Title: NCU03859 MYG1 protein, Neurospora crassa [Q7RW75]

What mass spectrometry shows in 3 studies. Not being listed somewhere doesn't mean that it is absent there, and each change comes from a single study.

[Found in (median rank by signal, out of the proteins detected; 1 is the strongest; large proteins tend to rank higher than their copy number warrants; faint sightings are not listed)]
• conidia | no. 620 of 3600 (1 study)
• cultured cells | no. 810 of 3200 (2 studies, 800 to 830)
• mycelium | no. 910 of 3600 (1 study)